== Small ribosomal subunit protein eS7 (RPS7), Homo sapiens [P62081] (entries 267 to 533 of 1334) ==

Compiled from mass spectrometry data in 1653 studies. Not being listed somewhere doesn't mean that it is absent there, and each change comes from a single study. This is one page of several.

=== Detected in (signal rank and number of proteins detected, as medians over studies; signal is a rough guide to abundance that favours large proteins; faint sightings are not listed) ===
UT-7 cells [#240 of 5900 (1 study)]
SK-N-SH cells (Homo sapiens with West Nile virus) [#180 of 3200 (1 study)]
naive B cells [#180 of 3300 (2 studies, 140 to 220)]
THP-1 macrophages [#200 of 4000 (10 studies, middle half 170 to 250)]
SK-MEL-28 cells [#260 of 7000 (2 studies, 150 to 380)]
H441 cells [#280 of 7600 (3 studies, 160 to 360)]
Caco-2 cells (Homo sapiens with Severe acute respiratory syndrome coronavirus 2) [#230 of 5100 (4 studies, 170 to 790)]
iPSC-derived podocytes [#180 of 3400 (1 study)]
A549 cells (Homo sapiens with Severe acute respiratory syndrome coronavirus 2) [#200 of 4100 (4 studies, 180 to 430)]
colon cancer cells [#250 of 6100 (1 study)]
microglia [#270 of 7200 (1 study)]
U-87 MG cells [#230 of 5200 (4 studies, 61 to 520)]
KG-1 cells [#250 of 6000 (1 study)]
MM6 cells [#250 of 5900 (1 study)]
pheochromocytoma cells [#190 of 3600 (1 study)]
peripheral blood leukemia cells [#240 of 5600 (3 studies, 220 to 260)]
brain microvascular endothelial cells [#230 of 4900 (5 studies, 170 to 420)]
DU145 cells [#260 of 6200 (2 studies, 250 to 260)]
exocrine pancreas parenchyma [#160 of 2500 (1 study)]
iPSC-derived endothelial cells [#270 of 6700 (1 study)]
HUVEC [#250 of 6000 (7 studies, 170 to 720)]
pancreas [#200 of 3600 (6 studies, 130 to 610)]
MDA-MB-231 cells [#210 of 4200 (39 studies, middle half 160 to 330)]
cardiac organoids [#240 of 5200 (2 studies, 220 to 250)]
OKF6/TERT1 cells [#210 of 4100 (1 study)]
SK-N-SH cells [#190 of 3300 (1 study)]
SKM-1 cells [#260 of 6000 (1 study)]
SK-N-SH cells (Homo sapiens with Japanese encephalitis virus) [#190 of 3200 (1 study)]
U2OS cells [#230 of 4800 (20 studies, middle half 140 to 320)]
SNU-387 cells [#260 of 6300 (2 studies, 260 to 270)]
naive T cells [#240 of 5400 (1 study)]
ACH-3P cells [#170 of 2600 (1 study)]
NT2-D1 cells [#230 of 4800 (1 study)]
circulating osteoprogenitor cells [#180 of 2900 (1 study)]
conventional CD4+ T cells [#180 of 3000 (1 study)]
MIA PaCa-2 cells [#240 of 5100 (13 studies, middle half 140 to 330)]
MCF7 cells [#220 of 4100 (38 studies, middle half 160 to 330)]
MKL-1 cells (Homo sapiens with Merkel cell polyomavirus) [#210 of 3900 (1 study)]
lung endothelial cells [#310 of 8500 (1 study)]
menstrual blood-derived mesenchymal stem cells [#120 of 1300 (1 study)]
DKFZ-BT40 cells [#260 of 5600 (1 study)]
brain organoids (Homo sapiens with Oropouche virus) [#250 of 5200 (1 study)]
SiHa cells (Homo sapiens with Human papillomavirus type 16) [#210 of 3900 (1 study)]
intrahepatic cholangiocarcinoma cell lines [#180 of 2700 (1 study)]
HGEK-16 gingival keratinocytes (Homo sapiens with Aggregatibacter aphrophilus) [#200 of 3300 (1 study)]
MDA-MB-468 cells [#260 of 5600 (5 studies, 140 to 760)]
SUM159PT cells [#260 of 5600 (6 studies, 67 to 750)]
RH36 cells [#230 of 4300 (1 study)]
SW480 and SW620 cells [#210 of 3700 (1 study)]
KG-1a cells [#270 of 6000 (1 study)]
gingival fibroblasts (Homo sapiens with Human alphaherpesvirus 1) [#250 of 5200 (1 study)]
PANC-1 cells [#220 of 3800 (10 studies, middle half 180 to 430)]
dentate gyrus [#240 of 4900 (1 study)]
cardiac endothelial cells [#320 of 8400 (1 study)]
A549 cells (Homo sapiens with Human adenovirus C serotype 5) [#260 of 5600 (1 study)]
melanoma [#300 of 7300 (3 studies, 110 to 370)]
H1792 cells [#190 of 2900 (1 study)]
KGN cells [#230 of 4100 (3 studies, 140 to 320)]
1BR3-hTERT cells [#310 of 7400 (1 study)]
dermal microvascular endothelial cells [#290 of 6700 (2 studies, 120 to 460)]
SNU-475 cells [#110 of 1000 (1 study)]
PLB-985 cells [#270 of 5900 (1 study)]
NUGC cells [#170 of 2200 (1 study)]
PC-3 cells [#270 of 5800 (10 studies, middle half 210 to 380)]
BT40 cells [#240 of 4600 (1 study)]
iPSC-derived midbrain dopaminergic neurons [#300 of 6800 (2 studies, 250 to 340)]
GP2d cells [#280 of 6200 (1 study)]
3D bone model [#210 of 3300 (1 study)]
CHME3 cells [#220 of 3800 (1 study)]
Huh7 cells (Homo sapiens with SARS coronavirus) [#290 of 6500 (1 study)]
LNCaP cells [#260 of 5000 (8 studies, middle half 220 to 360)]
bronchial epithelial cells [#220 of 3700 (3 studies, 200 to 310)]
cholangiocytes [#310 of 7500 (1 study)]
NCI-H838 cells [#200 of 3100 (1 study)]
liver endothelial cells [#330 of 8400 (1 study)]
T cells [#220 of 3700 (7 studies, 100 to 240)]
organotypic epidermis [#300 of 6700 (1 study)]
monocyte-derived mature dendritic cells (Homo sapiens with Human alphaherpesvirus 2) [#230 of 3900 (1 study)]
H1688 cells [#170 of 2200 (1 study)]
blood outgrowth endothelial cells [#330 of 8300 (1 study)]
HGEK-16 gingival keratinocytes (Homo sapiens with Aggregatibacter aphrophilus with Aggregatibacter actinomycetemcomitans) [#210 of 3300 (1 study)]
T-ALL cells [#250 of 4800 (2 studies, 120 to 380)]
HK-2 cells [#250 of 4600 (2 studies, 140 to 360)]
IMR-90 cells [#320 of 7500 (1 study)]
differentiated neural progenitor cells [#280 of 5900 (1 study)]
PL-21 cells [#280 of 5700 (1 study)]
LN-18 cells [#180 of 2300 (1 study)]
Mono-Mac-6 cells [#290 of 6000 (1 study)]
head and neck squamous cell carcinoma tumor [#360 of 9200 (1 study)]
HaCaT cells [#180 of 2300 (10 studies, middle half 150 to 400)]
melanoma tumor [#200 of 2700 (1 study)]
gingival epithelial cells [#130 of 1100 (1 study)]
dermal fibroblasts [#280 of 5300 (10 studies, middle half 120 to 400)]
Kasumi-1 cells [#260 of 4500 (3 studies, 240 to 840)]
A431/CCKBR cells [#230 of 3500 (1 study)]
iPSC-derived cardiomyocytes [#260 of 4600 (8 studies, middle half 150 to 350)]
RKO cells [#280 of 5200 (9 studies, middle half 130 to 330)]
HBEC3-KT cells [#260 of 4600 (1 study)]
HFFF-TERT fibroblasts (Homo sapiens with human cytomegalovirus) [#300 of 5800 (1 study)]
placenta barrier model [#330 of 7000 (1 study)]
CuFi-5 cells [#240 of 3700 (1 study)]
stem cell-derived cardiomyocyte aggregates [#250 of 4000 (1 study)]
UM-UC-3 cells [#250 of 4100 (2 studies, 120 to 390)]
dermal lymphatic endothelial cells [#270 of 4600 (1 study)]
cerebellar white matter [#120 of 890 (1 study)]
CHLA-266 cells [#210 of 2700 (1 study)]
regulatory T cells [#220 of 3100 (1 study)]
stratum corneum [#240 of 3500 (1 study)]
LS174T cells [#270 of 4700 (2 studies, 180 to 360)]
22Rv1 cells [#280 of 5100 (9 studies, middle half 230 to 390)]
hepatic stellate cells [#320 of 6400 (1 study)]
Caco-2 cells [#270 of 4500 (7 studies, 86 to 580)]
thymus [#220 of 3100 (1 study)]
HGEK-16 gingival keratinocytes (Homo sapiens with Aggregatibacter actinomycetemcomitans) [#230 of 3300 (1 study)]
NCH82 cells [#200 of 2600 (1 study)]
epidermal keratinocytes [#220 of 2900 (3 studies, 120 to 620)]
MOLT-4 cells [#300 of 5600 (2 studies, 85 to 520)]
bone marrow mesenchymal stromal cells [#280 of 4800 (2 studies, 230 to 330)]
medulloblastoma tumor [#370 of 8300 (1 study)]
dorsal subventricular zone [#110 of 770 (1 study)]
colorectal adenoma [#290 of 5200 (2 studies, 280 to 300)]
SK-OV-3 cells [#240 of 3400 (6 studies, 46 to 760)]
fibroblasts [#310 of 5700 (6 studies, 140 to 1900)]
gingiva [#160 of 1400 (1 study)]
colorectal tumor [#260 of 4000 (5 studies, 130 to 400)]
T47D cells [#270 of 4300 (8 studies, middle half 150 to 630)]
neural stem cell spheroids [#210 of 2600 (1 study)]
MDA-MB-436 cells [#170 of 1600 (1 study)]
liver metastasis [#340 of 7000 (1 study)]
HGEK-16 gingival keratinocytes [#230 of 3100 (1 study)]
Huh7 cells (Homo sapiens with MERS coronavirus) [#340 of 6900 (1 study)]
NB4 cells [#290 of 4900 (2 studies, 240 to 340)]
C1R cells [#200 of 2200 (1 study)]
SaOS-2 cells [#310 of 5400 (2 studies, 150 to 470)]
monocyte-derived mature dendritic cells (Homo sapiens with Human alphaherpesvirus 1) [#260 of 3900 (1 study)]
patient-derived glioblastoma cells [#270 of 4100 (1 study)]
RS4;11 cells [#320 of 5800 (1 study)]
ERα-CALUX cells [#290 of 4700 (1 study)]
HSMM-C3 cells [#270 of 4100 (1 study)]
intestinal organoid monolayers (Homo sapiens with microbial community) [#340 of 6300 (1 study)]
triple-negative breast cancer cells [#200 of 2300 (1 study)]
THP-1 cells (Homo sapiens with Mycobacterium marinum) [#240 of 3100 (1 study)]
bladder cancer cell lines [#300 of 4900 (1 study)]
SK-BR-3 cells [#320 of 5600 (3 studies, 81 to 780)]
CD3+ T cells [#240 of 3100 (1 study)]
iPSC-derived skeletal muscle cells [#150 of 1200 (1 study)]
cortical neurons [#200 of 2200 (1 study)]
H1944 cells [#230 of 2700 (1 study)]
2102Ep cells [#250 of 3200 (1 study)]
HFE145 cells [#220 of 2400 (1 study)]
keratinocytes [#280 of 4100 (6 studies, 180 to 550)]
striatum [#130 of 840 (1 study)]
cerebral organoids [#320 of 5400 (9 studies, middle half 230 to 510)]
endothelial colony forming cells [#410 of 8300 (1 study)]
EOL-1 cells [#340 of 5900 (1 study)]
cultured adipocytes [#350 of 6000 (1 study)]
ML-2 cells [#340 of 5800 (1 study)]
astrocytes [#280 of 4000 (3 studies, 250 to 340)]
lentoid bodies [#420 of 8700 (1 study)]
ME-1 cells [#340 of 5800 (1 study)]
HaCaT cells (Homo sapiens with Human alphaherpesvirus 1) [#340 of 5800 (1 study)]
olfactory mucosa [#260 of 3300 (1 study)]
bronchial epithelial cells (Homo sapiens with Severe acute respiratory syndrome-related coronavirus) [#340 of 5400 (1 study)]
jejunal mucosa [#360 of 6400 (1 study)]
NALM-6 cells [#410 of 8100 (1 study)]
medial ganglionic eminence [#130 of 760 (1 study)]
bone marrow plasma cells [#320 of 4900 (2 studies, 220 to 420)]
Huh7 cells (Homo sapiens with Zika virus) [#200 of 1800 (1 study)]
monocyte-derived mature dendritic cells [#290 of 3900 (1 study)]
SK-N-SH cells (Homo sapiens with Severe acute respiratory syndrome coronavirus 2) [#320 of 4600 (1 study)]
hTERT RPE-1 cells [#390 of 7100 (3 studies, 78 to 440)]
NLF cells [#280 of 3600 (1 study)]
valve interstitial cells [#400 of 7600 (1 study)]
astrocytes (Homo sapiens with Severe acute respiratory syndrome coronavirus 2) [#350 of 5600 (1 study)]
granulosa cells [#290 of 4000 (4 studies, 280 to 630)]
cortical organoids [#320 of 4800 (5 studies, 230 to 1900)]
Burkitt lymphoma tumor [#330 of 4900 (1 study)]
medulloblastoma [#410 of 7700 (2 studies, 350 to 470)]
subplate [#140 of 830 (1 study)]
SUIT-2 cells [#230 of 2300 (2 studies, 150 to 300)]
monocytes (Homo sapiens with Zika virus) [#250 of 2800 (1 study)]
differentiated SH-SY5Y cells [#170 of 1300 (1 study)]
HPNE cells [#240 of 2600 (2 studies, 200 to 280)]
urothelial cells [#410 of 7500 (1 study)]
bone marrow leukemic blasts [#220 of 2200 (1 study)]
HLE-B3 cells [#320 of 4600 (1 study)]
PNT1A cells [#350 of 5300 (1 study)]
urothelial cells (Homo sapiens with BK polyomavirus) [#420 of 7500 (1 study)]
spinal cord [#140 of 820 (1 study)]
hepatocyte-like cells [#280 of 3300 (1 study)]
testicular peritubular cells [#240 of 2600 (2 studies, 120 to 370)]
spleen [#280 of 3200 (1 study)]
WaGa cells (Homo sapiens with Merkel cell polyomavirus) [#320 of 4200 (1 study)]
pancreatic duct-like organoids [#350 of 5200 (2 studies, 150 to 550)]
SGBS preadipocytes [#250 of 2600 (1 study)]
outer foreskin [#120 of 600 (1 study)]
colon organoids [#280 of 3300 (3 studies, 150 to 340)]
amniotic fluid cells [#260 of 2700 (1 study)]
DKFZ-BT66 cells [#370 of 5700 (1 study)]
cultured breast cell line [#410 of 6900 (1 study)]
HFE cells [#200 of 1700 (1 study)]
low-density neutrophils [#280 of 3200 (1 study)]
mammary xenograft tumor (Homo sapiens with Mus musculus) [#450 of 8100 (1 study)]
paraganglioma [#290 of 3500 (1 study)]
astrocytes (Homo sapiens with Human immunodeficiency virus 1 with Severe acute respiratory syndrome coronavirus 2) [#370 of 5600 (1 study)]
glioblastoma stem cells [#270 of 2900 (2 studies, 230 to 310)]
activated CD4+ T cells [#290 of 3400 (1 study)]
adrenal medulla [#250 of 2400 (1 study)]
bronchial epithelial cells (Homo sapiens with Severe acute respiratory syndrome coronavirus 2) [#370 of 5400 (1 study)]
Huh7 cells (Homo sapiens with Dengue virus) [#220 of 1800 (1 study)]
HEK293T cells (Homo sapiens with Human immunodeficiency virus 1) [#140 of 800 (1 study)]
glioblastoma cells [#300 of 3600 (7 studies, 50 to 1200)]
podocytes [#260 of 2700 (2 studies, 240 to 290)]
colon goblet cells [#420 of 6800 (1 study)]
renal proximal tubular epithelial cells (Homo sapiens with BK polyomavirus) [#440 of 7500 (1 study)]
PeTa cells [#310 of 3700 (1 study)]
inner foreskin [#120 of 580 (1 study)]
HepaRG cells [#240 of 2200 (3 studies, 240 to 340)]
CFPAC-1 cells [#240 of 2200 (2 studies, 150 to 320)]
lung tumor [#350 of 4700 (5 studies, 250 to 1700)]
iPSC-derived midbrain progenitor cells [#420 of 6700 (1 study)]
thyroid gland [#330 of 4000 (3 studies, 270 to 700)]
lateral ganglionic eminence [#140 of 770 (1 study)]
MRC-5 cells [#310 of 3500 (3 studies, 81 to 910)]
anterior lens capsule [#390 of 5500 (1 study)]
intervertebral disc (Homo sapiens with Mycobacterium tuberculosis) [#200 of 1400 (1 study)]
RT-112 cells [#270 of 2600 (2 studies, 120 to 420)]
bone marrow [#330 of 3800 (2 studies, 100 to 560)]
pancreatic stellate cells [#270 of 2600 (2 studies, 260 to 280)]
pancreatic cancer cells [#420 of 6300 (3 studies, 240 to 560)]
renal proximal tubular epithelial cells [#470 of 7500 (1 study)]
bone marrow-derived mesenchymal stromal cells [#140 of 650 (1 study)]
MSTO-211H spheroids [#100 of 360 (1 study)]
high-grade glioma [#320 of 3500 (2 studies, 140 to 490)]
colon [#280 of 2700 (11 studies, middle half 150 to 330)]
tumor pericytes [#410 of 5600 (1 study)]
ovarian clear cell carcinoma cells [#420 of 6100 (1 study)]
jejunal enterocytes [#430 of 6200 (1 study)]
mature monocyte-derived dendritic cells (Homo sapiens with human herpesvirus 1) [#330 of 3800 (1 study)]
chronic lymphocytic leukemia cells [#340 of 3800 (3 studies, 270 to 400)]
A673 cells [#420 of 5900 (2 studies, 280 to 560)]
iPS cells [#320 of 3400 (5 studies, 110 to 380)]
foreskin fibroblasts [#300 of 3000 (3 studies, 120 to 1200)]
liver microtissues [#200 of 1300 (1 study)]
myocardium [#290 of 2800 (1 study)]
H460 cells [#380 of 4800 (2 studies, 180 to 580)]
1321N1 cells [#580 of 11000 (1 study)]
stem cell-derived islets [#380 of 4700 (1 study)]
neuroepithelial stem cells [#320 of 3200 (1 study)]
NBL-S cells [#350 of 3900 (1 study)]
pancreatic neuroendocrine neoplasm [#470 of 7000 (1 study)]
nasal epithelium ALI culture (Homo sapiens with Severe acute respiratory syndrome coronavirus 2) [#370 of 4300 (1 study)]
esophagus [#330 of 3400 (5 studies, 130 to 3800)]
HPDE cells [#280 of 2500 (1 study)]
iPSC-derived macrophages [#380 of 4500 (4 studies, 220 to 490)]
WI-38 cells [#280 of 2500 (1 study)]
germinal vesicle oocytes [#440 of 6000 (1 study)]
KMS-34 cells [#390 of 4700 (1 study)]
T2 cells [#390 of 4700 (1 study)]
stem cell-derived cerebral organoids [#430 of 5600 (1 study)]
ovary [#340 of 3600 (2 studies, 200 to 490)]
Ewing sarcoma xenograft tumors (Homo sapiens with Mus musculus) [#430 of 5600 (1 study)]
AML cells [#440 of 5800 (4 studies, 110 to 1900)]
nasal epithelium ALI culture [#380 of 4300 (1 study)]
NCI-H23 cells [#430 of 5400 (2 studies, 160 to 700)]
CD4+ T cells [#420 of 5200 (4 studies, 190 to 720)]
BPH1 cells [#240 of 1600 (1 study)]